# Caenorhabditis elegans P-granule-associated protein deps-1 (deps-1)

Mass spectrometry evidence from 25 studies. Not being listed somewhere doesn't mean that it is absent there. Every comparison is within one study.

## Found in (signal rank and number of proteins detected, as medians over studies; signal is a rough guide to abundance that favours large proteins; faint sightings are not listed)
- embryo | rank 820 of 1900 (1 study)
- whole animal | rank 1400 of 4700 (4 studies, 1100 to 2000)
- whole body | rank 1500 of 5100 (7 studies, 690 to 2300)
- gravid adult | rank 1300 of 3400 (1 study)
- gonad | rank 1100 of 2500 (1 study)
- L4 larva | rank 1900 of 6000 (1 study)
- young adult | rank 1900 of 5200 (2 studies, 720 to 3000)
- whole organism | rank 1700 of 4100 (6 studies, 630 to 1900)
- adult worm | rank 1200 of 1900 (1 study)

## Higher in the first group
- single whole adult Caenorhabditis elegans worms | adult day 10 vs adult day 5 | 2-fold (n=10)
- insoluble fraction of lysate from non-synchronized hsp-17 deletion Caenorhabditis elegans heated at 37 °C | added Sip1 vs no added chaperone | 2.4-fold (n=4)
- 1-day-old adult Caenorhabditis elegans wild-type worms | cisplatin (300 ug/ml, 6 h) vs untreated | 1.4-fold (n=4)
- 1-day-old adult Caenorhabditis elegans sek-1 mutant worms | cisplatin (300 ug/ml, 6 h) vs untreated, in sek-1 mutants | 1.3-fold (n=4)

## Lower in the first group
- soluble fraction of lysate from non-synchronized hsp-17 deletion Caenorhabditis elegans heated at 37 °C | added Sip1 vs no added chaperone | 1.9-fold (n=4)
- whole adult C. elegans worms | day 5 vs day 1 of adulthood, wild type | 1.6-fold (n=4)

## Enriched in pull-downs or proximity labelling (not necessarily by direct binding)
- streptavidin pull-downs from Caenorhabditis elegans worms | UFD-3 TurboID pull-down vs no TurboID control | 2.8-fold (n=3)
- antiserum co-immunoprecipitations from lysate of mixed-stage Caenorhabditis elegans worms | Sip1 pull-down vs pre-immune serum control, at 37 °C | quantified only in Sip1 37 °C (n=3)
- WAGO-3 immunoprecipitates from Caenorhabditis elegans | WAGO-3 IP in tagged strain vs N2 control IP | 7.2-fold (n=4)

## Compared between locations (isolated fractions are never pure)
- Caenorhabditis elegans | gonad vs intestine, single-worm tissue | 3.7-fold higher (n=6)
- Caenorhabditis elegans | gonad vs intestine, tissue pooled from five worms | 4.3-fold higher (n=4)